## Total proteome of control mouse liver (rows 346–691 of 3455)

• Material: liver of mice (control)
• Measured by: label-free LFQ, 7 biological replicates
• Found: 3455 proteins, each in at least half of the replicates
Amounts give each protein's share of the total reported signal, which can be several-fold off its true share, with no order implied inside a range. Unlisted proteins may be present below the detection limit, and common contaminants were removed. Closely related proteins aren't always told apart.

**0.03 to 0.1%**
gene	name
Aadac	Arylacetamide deacetylase
Aars1	Alanine--tRNA ligase, cytoplasmic
Acaa1a	3-ketoacyl-CoA thiolase A, peroxisomal
Acox2	Peroxisomal acyl-coenzyme A oxidase 2
Acsl5	Long-chain-fatty-acid--CoA ligase 5
Actg1	Gamma actin-like protein
Agl	Glycogen debranching enzyme
Agmat	Guanidino acid hydrolase, mitochondrial
Agxt	Alanine--glyoxylate aminotransferase
Agxt2	Alanine--glyoxylate aminotransferase 2, mitochondrial
Ahsg	Alpha-2-HS-glycoprotein
Ak3	GTP:AMP phosphotransferase AK3, mitochondrial
Akr1c14	3-alpha-hydroxysteroid dehydrogenase type 1
Akr7a2	Aflatoxin B1 aldehyde reductase member 2
Alad	Delta-aminolevulinic acid dehydratase
Aldoa	Fructose-bisphosphate aldolase A
Amacr	Alpha-methylacyl-CoA racemase
Amdhd1	Probable imidazolonepropionase
Asgr1	Asialoglycoprotein receptor 1
Atp2a2	Sarcoplasmic/endoplasmic reticulum calcium ATPase 2
Atp5f1d	ATP synthase F(1) complex subunit delta, mitochondrial
Atp5mf	ATP synthase F(0) complex subunit f, mitochondrial
Baat	Bile acid-CoA:amino acid N-acyltransferase
Bcap31	B-cell receptor-associated protein 31
Bckdha	2-oxoisovalerate dehydrogenase subunit alpha, mitochondrial
Ca2	Carbonic anhydrase 2
Cald1	Caldesmon 1
Canx	Calnexin
Cct2	T-complex protein 1 subunit beta
Cct3	T-complex protein 1 subunit gamma
Cct6a	T-complex protein 1 subunit zeta
Cfh	Complement factor H
Chdh	Choline dehydrogenase, mitochondrial
Cisd1	CDGSH iron-sulfur domain-containing protein 1
Cmbl	Carboxymethylenebutenolidase homolog
Copa	Coatomer subunit alpha
Cox6a1	Cytochrome c oxidase subunit 6A1, mitochondrial
Cryz	Quinone oxidoreductase
Csad	Cysteine sulfinic acid decarboxylase
Ctsb	Cathepsin B
Ctsd	Cathepsin D
Cyb5b	Cytochrome b5 type B
Cyc1	Cytochrome c1, heme protein, mitochondrial
Cyp2c40	Cytochrome P450 2C40
Cyp2d9	Cytochrome P450 2D9
Cyp3a13	Cytochrome P450 3A13
Dhdh	Trans-1,2-dihydrobenzene-1,2-diol dehydrogenase
Dhrs4	Dehydrogenase/reductase SDR family member 4
Dnaja1	DnaJ homolog subfamily A member 1
Dpyd	Dihydropyrimidine dehydrogenase [NADP(+)]
Dstn	Destrin
Dync1h1	Cytoplasmic dynein 1 heavy chain 1
Eef1d	Elongation factor 1-delta
Eif3a	Eukaryotic translation initiation factor 3 subunit A
Eif4g1	Eukaryotic translation initiation factor 4, gamma 1
Erp44	Endoplasmic reticulum resident protein 44
Fabp5	Fatty acid-binding protein 5
Flnb	Filamin-B
Fmo1	Flavin-containing monooxygenase 1
Ftl1	Ferritin light chain 1
Galm	Galactose mutarotase
Ganab	Neutral alpha-glucosidase AB
Gatd3	Glutamine amidotransferase-like class 1 domain-containing protein 3, mitochondrial
Gbe1	1,4-alpha-glucan-branching enzyme
Gc	Vitamin D-binding protein
Glo1	Lactoylglutathione lyase
Gls2	Glutaminase liver isoform, mitochondrial
Gstk1	Glutathione S-transferase kappa 1
Gsto1	Glutathione S-transferase omega-1
Gstt1	Glutathione S-transferase theta-1
H2ac20/Hist2h2aa1	Histone H2A type 2-C
H3-3a/H3-5	Histone H3.3
H4c1	Histone H4
H6pd	GDH/6PGL endoplasmic bifunctional protein
Hibadh	3-hydroxyisobutyrate dehydrogenase, mitochondrial
Hint2	Adenosine 5'-monophosphoramidase HINT2
Hmgb1	High mobility group protein B1
Hnrnpu	Heterogeneous nuclear ribonucleoprotein U
Hsd11b1	11-beta-hydroxysteroid dehydrogenase 1
Hsd17b13	17-beta-hydroxysteroid dehydrogenase 13
Hspa4	Heat shock 70 kDa protein 4
Immt	MICOS complex subunit Mic60
Keg1	Glycine N-acyltransferase-like protein Keg1
Kynu	Kynureninase
Lasp1	LIM and SH3 domain protein 1
Lman1	Protein ERGIC-53
Lmna	Prelamin-A/C
Lrpprc	Leucine-rich PPR motif-containing protein, mitochondrial
Lrrc59	Leucine-rich repeat-containing protein 59
Manf	Mesencephalic astrocyte-derived neurotrophic factor
Mccc1	Methylcrotonoyl-CoA carboxylase subunit alpha, mitochondrial
Mccc2	Methylcrotonoyl-CoA carboxylase beta chain, mitochondrial
Me1	NADP-dependent malic enzyme
Mmut	Methylmalonyl-CoA mutase, mitochondrial
Mug1	Murinoglobulin-1
Ndufa4	Cytochrome c oxidase subunit NDUFA4
Ndufv1	NADH dehydrogenase [ubiquinone] flavoprotein 1, mitochondrial
Nherf1	Na(+)/H(+) exchange regulatory cofactor NHE-RF1
Nit2	Omega-amidase NIT2
Nudt7	Peroxisomal coenzyme A diphosphatase NUDT7
Ogdh	2-oxoglutarate dehydrogenase complex component E1
Oplah	5-oxoprolinase
Pa2g4	Proliferation-associated protein 2G4
Papss2	Bifunctional 3'-phosphoadenosine 5'-phosphosulfate synthase 2
Pbld1	Phenazine biosynthesis-like domain-containing protein 1
Pcbp1	Poly(rC)-binding protein 1
Pccb	Propionyl-CoA carboxylase beta chain, mitochondrial
Pdha1	Pyruvate dehydrogenase E1 component subunit alpha, somatic form, mitochondrial
Pdia5	Protein disulfide-isomerase A5
Pebp1	Phosphatidylethanolamine-binding protein 1
Pecr	Peroxisomal trans-2-enoyl-CoA reductase
Pgrmc1	Membrane-associated progesterone receptor component 1
Pipox	Peroxisomal sarcosine oxidase
Pklr	Pyruvate kinase PKLR
Pls3	Plastin-3
Pnp	Purine nucleoside phosphorylase
Prdx2	Peroxiredoxin-2
Prdx3	Thioredoxin-dependent peroxide reductase, mitochondrial
Prodh	Proline dehydrogenase 1, mitochondrial
Psma1	Proteasome subunit alpha type-1
Psmc1	26S proteasome regulatory subunit 4
Psmd2	26S proteasome non-ATPase regulatory subunit 2
Q91V76	Ester hydrolase C11orf54 homolog
Rnh1	Ribonuclease inhibitor
Rpl10a	Large ribosomal subunit protein uL1
Rpl11	Large ribosomal subunit protein uL5
Rpl12	Large ribosomal subunit protein uL11
Rpl14	Large ribosomal subunit protein eL14
Rpl17	Large ribosomal subunit protein uL22
Rpl19	Large ribosomal subunit protein eL19
Rpl21	Large ribosomal subunit protein eL21
Rpl23	Large ribosomal subunit protein uL14
Rpl24	Large ribosomal subunit protein eL24
Rpl27	Large ribosomal subunit protein eL27
Rpl27a	Large ribosomal subunit protein uL15
Rpl28	Large ribosomal subunit protein eL28
Rpl29	Large ribosomal subunit protein eL29
Rpl31	Large ribosomal subunit protein eL31
Rpl32	Large ribosomal subunit protein eL32
Rpl9	Large ribosomal subunit protein uL6
Rpn2	Dolichyl-diphosphooligosaccharide--protein glycosyltransferase subunit 2
Rps13	Small ribosomal subunit protein uS15
Rps14	Small ribosomal subunit protein uS11
Rps16	Small ribosomal subunit protein uS9
Rps20	Small ribosomal subunit protein uS10
Rps6	Small ribosomal subunit protein eS6
Rps9	Small ribosomal subunit protein uS4
Saa1	Serum amyloid A-1 protein
Saa2	Serum amyloid A-2 protein
Sec14l4	SEC14-like protein 4
Sec23a	Protein transport protein Sec23A
Sec31a	Protein transport protein Sec31A
Selenbp1	Methanethiol oxidase
Serbp1	SERPINE1 mRNA-binding protein 1
Sfxn1	Sideroflexin-1
Slc25a1	Tricarboxylate transport protein, mitochondrial
Slc25a20	Mitochondrial carnitine/acylcarnitine carrier protein
Speer2	Spermatogenesis associated glutamate (E)-rich protein 2
Spr	Sepiapterin reductase
Stip1	Stress-induced-phosphoprotein 1
Sucla2	Succinate--CoA ligase [ADP-forming] subunit beta, mitochondrial
Tars1	Threonine--tRNA ligase 1, cytoplasmic
Tgm2	Protein-glutamine gamma-glutamyltransferase 2
Timm13	Mitochondrial import inner membrane translocase subunit Tim13
Trap1	Heat shock protein 75 kDa, mitochondrial
Ttc36	Tetratricopeptide repeat protein 36
Txn	Thioredoxin
Txndc5	Thioredoxin domain-containing protein 5
Uba1	Ubiquitin-like modifier-activating enzyme 1
Ugt2b36	UDP-glucuronosyltransferase
Uqcrb	Cytochrome b-c1 complex subunit 7
Urah	5-hydroxyisourate hydrolase
Vim	Vimentin
Ybx1	Y-box-binding protein 1
Ywhae	14-3-3 protein epsilon
Ywhag	14-3-3 protein gamma

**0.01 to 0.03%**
gene	description
Aadat	Kynurenine/alpha-aminoadipate aminotransferase, mitochondrial
Abcb11	Bile salt export pump
Acad11	Acyl-CoA dehydrogenase family member 11
Acsm5	Acyl-coenzyme A synthetase ACSM5, mitochondrial
Acss2	Acetyl-coenzyme A synthetase, cytoplasmic
Actr3	Actin-related protein 3
Aldh5a1	Succinate-semialdehyde dehydrogenase, mitochondrial
Anp32a	Acidic leucine-rich nuclear phosphoprotein 32 family member A
Ap1b1	AP-1 complex subunit beta-1
Ap2a2	AP-2 complex subunit alpha-2
Apob	Apolipoprotein B-100
Arcn1	Coatomer subunit delta
Arf1/Arf3/Arf2	ADP-ribosylation factor 1
Arhgdia	Rho GDP-dissociation inhibitor 1
Atox1	Copper transport protein ATOX1
Atp5f1e	ATP synthase F(1) complex subunit epsilon, mitochondrial
Atp5me	ATP synthase F(0) complex subunit e, mitochondrial
Atp5mg	ATP synthase F(0) complex subunit g, mitochondrial
Bpnt1	3'(2'),5'-bisphosphate nucleotidase 1
C4b/C4a	Complement C4-B
Cand1	Cullin-associated NEDD8-dissociated protein 1
Cap1	Adenylyl cyclase-associated protein 1
Cct4	T-complex protein 1 subunit delta
Cct5	T-complex protein 1 subunit epsilon
Cct7	T-complex protein 1 subunit eta
Cct8	T-complex protein 1 subunit theta
Ces1	Liver carboxylesterase 1
Ces3b	Carboxylesterase 3B
Cmpk1	UMP-CMP kinase
Copb1	Coatomer subunit beta
Cox7a2	Cytochrome c oxidase subunit 7A2, mitochondrial
Cpox	Oxygen-dependent coproporphyrinogen-III oxidase, mitochondrial
Cpt1a	Carnitine O-palmitoyltransferase 1, liver isoform
Ctnna1	Catenin alpha-1
Ctsz	Cathepsin Z
Cyp2j5	Cytochrome P450 2J5
Cyp4a12a	Cytochrome P450 4A12A
Dars1	Aspartate--tRNA ligase, cytoplasmic
Ddah1	N(G),N(G)-dimethylarginine dimethylaminohydrolase 1
Ddost	Dolichyl-diphosphooligosaccharide--protein glycosyltransferase 48 kDa subunit
Ddx3y	ATP-dependent RNA helicase DDX3Y
Dlat	Dihydrolipoyllysine-residue acetyltransferase component of pyruvate dehydrogenase complex, mitochondrial
Dlst	Dihydrolipoyllysine-residue succinyltransferase component of 2-oxoglutarate dehydrogenase complex, mitochondrial
Dnaja2	DnaJ homolog subfamily A member 2
Dnajc3	DnaJ homolog subfamily C member 3
Dnpep	Aspartyl aminopeptidase
Ech1	Delta(3,5)-Delta(2,4)-dienoyl-CoA isomerase, mitochondrial
Echdc2	Enoyl-CoA hydratase domain-containing protein 2, mitochondrial
Eci2	Enoyl-CoA delta isomerase 2
Eif2s3x	Eukaryotic translation initiation factor 2 subunit 3, X-linked
Eif4b	Eukaryotic translation initiation factor 4B
Fdx1	Adrenodoxin, mitochondrial
Fech	Ferrochelatase, mitochondrial
Fkbp4	Peptidyl-prolyl cis-trans isomerase FKBP4
Flna	Filamin-A
Fn1	Fibronectin
Gcat	2-amino-3-ketobutyrate coenzyme A ligase, mitochondrial
Gclc	Glutamate--cysteine ligase catalytic subunit
Gldc	Glycine dehydrogenase (decarboxylating), mitochondrial
Glyctk	Glycerate kinase
Gne	Bifunctional UDP-N-acetylglucosamine 2-epimerase/N-acetylmannosamine kinase
Gpt2	Alanine aminotransferase 2
Grpel1	GrpE protein homolog 1, mitochondrial
Gstt3	Glutathione S-transferase theta-3
H1-0	Histone H1.0
H2-K1	H-2 class I histocompatibility antigen, K-B alpha chain
Hnrnpa1	Heterogeneous nuclear ribonucleoprotein A1
Hnrnpc	Heterogeneous nuclear ribonucleoproteins C1/C2
Hnrnpd	Heterogeneous nuclear ribonucleoprotein D0
Hnrnpf	Heterogeneous nuclear ribonucleoprotein F
Hnrnpl	RRM domain-containing protein
Hnrnpm	Heterogeneous nuclear ribonucleoprotein M
Hoga1	4-hydroxy-2-oxoglutarate aldolase, mitochondrial
Hsd17b12	Very-long-chain 3-oxoacyl-CoA reductase
Hsd17b2	Estradiol 17-beta-dehydrogenase 2
Hsd3b5	NADPH-dependent 3-keto-steroid reductase Hsd3b5
Iigp1	Interferon-inducible GTPase 1
Isoc2a	Isochorismatase domain-containing protein 2A
Kng1	Kininogen-1
Kyat3	Kynurenine--oxoglutarate transaminase 3
Lactb2	Endoribonuclease LACTB2
Lcp1	Plastin-2
Letm1	Mitochondrial proton/calcium exchanger protein
Lgals9	Galectin-9
Lonp1	Lon protease homolog, mitochondrial
Lta4h	Leukotriene A-4 hydrolase
Lypla1	Acyl-protein thioesterase 1
Mettl26	Methyltransferase-like 26
Mif	Macrophage migration inhibitory factor
Mpc2	Mitochondrial pyruvate carrier 2
Mpst	3-mercaptopyruvate sulfurtransferase
Mtarc1	Mitochondrial amidoxime-reducing component 1
Mtch2	Mitochondrial carrier homolog 2
Mup20	Major urinary protein 20
Mup8	Major urinary protein 5
Mvp	Major vault protein
Naprt	Nicotinate phosphoribosyltransferase
Ncl	Nucleolin
Ndufa8	NADH dehydrogenase [ubiquinone] 1 alpha subcomplex subunit 8
Ndufa9	NADH dehydrogenase [ubiquinone] 1 alpha subcomplex subunit 9, mitochondrial
Nit1	Deaminated glutathione amidase
Npm1	Nucleophosmin
Paics	Bifunctional phosphoribosylaminoimidazole carboxylase/phosphoribosylaminoimidazole succinocarboxamide synthetase
Pcyt2	Ethanolamine-phosphate cytidylyltransferase
Pdcd6ip	Programmed cell death 6-interacting protein
Pdhb	Pyruvate dehydrogenase E1 component subunit beta, mitochondrial
Phyh	Phytanoyl-CoA dioxygenase, peroxisomal
Plg	Plasminogen
Pnpo	Pyridoxine-5'-phosphate oxidase
Pon1	Serum paraoxonase/arylesterase 1
Ppp2r1a	Serine/threonine-protein phosphatase 2A 65 kDa regulatory subunit A alpha isoform
Prkcsh	Glucosidase 2 subunit beta
Psma2	Proteasome subunit alpha type-2
Psma6	Proteasome subunit alpha type-6
Psma7	Proteasome subunit alpha type-7
Psmc3	26S proteasome regulatory subunit 6A
Psmc4	26S proteasome regulatory subunit 6B
Psmc5	26S proteasome regulatory subunit 8
Psmc6	26S proteasome regulatory subunit 10B
Psmd11	26S proteasome non-ATPase regulatory subunit 11
Psme1	Proteasome activator complex subunit 1
Ptbp1	Polypyrimidine tract-binding protein 1
Ran	GTP-binding nuclear protein Ran
Rhoa	Transforming protein RhoA
Rpl13a	Large ribosomal subunit protein uL13
Rpl18a	Large ribosomal subunit protein eL20
Rpl22	Large ribosomal subunit protein eL22
Rpl35	Large ribosomal subunit protein uL29
Rpl35a	Large ribosomal subunit protein eL33
Rpl36	Large ribosomal subunit protein eL36
Rpl36a	Large ribosomal subunit protein eL42
Rpl37a	Large ribosomal subunit protein eL43
Rpl38	Large ribosomal subunit protein eL38
Rplp1	Large ribosomal subunit protein P1
Rps10	Small ribosomal subunit protein eS10
Rps15	Small ribosomal subunit protein uS19
Rps15a	Small ribosomal subunit protein uS8
Rps21	Small ribosomal subunit protein eS21
Rps23	Small ribosomal subunit protein uS12
Rps25	Small ribosomal subunit protein eS25
Rps27	Small ribosomal subunit protein eS27
Rps28	Small ribosomal subunit protein eS28
Rtcb	RNA-splicing ligase RtcB homolog
Sar1b	Small COPII coat GTPase SAR1B
Sec61a1/Sec61a2	Protein transport protein Sec61 subunit alpha isoform 1
Sec61b	Protein transport protein Sec61 subunit beta
Sephs2	Selenide, water dikinase 2
Serpina1d	Alpha-1-antitrypsin 1-4
Slc25a10	Mitochondrial dicarboxylate carrier
Slc25a15	Mitochondrial ornithine transporter 1
Sptbn1	Spectrin beta chain, non-erythrocytic 1
Sqor	Sulfide:quinone oxidoreductase, mitochondrial
Sult1d1	Sulfotransferase 1 family member D1
Tcp1	T-complex protein 1 subunit alpha
Tecr	Very-long-chain enoyl-CoA reductase
Tmt1a	Methyltransferase like 7A1
Tpt1	Translationally-controlled tumor protein
Ttc38	Tetratricopeptide repeat protein 38
Ttpa	Alpha-tocopherol transfer protein
Ttr	Transthyretin
Txnrd1	Thioredoxin reductase 1, cytoplasmic
Uggt1	UDP-glucose:glycoprotein glucosyltransferase 1
Ugt3a2	UDP-glucuronosyltransferase 3A2
Uqcrfs1	Cytochrome b-c1 complex subunit Rieske, mitochondrial
Uso1	General vesicular transport factor p115
Vars1	Valine--tRNA ligase
Vwa8	von Willebrand factor A domain-containing protein 8
Wdr1	WD repeat-containing protein 1
Xdh	Xanthine dehydrogenase/oxidase
Ywhab	14-3-3 protein beta/alpha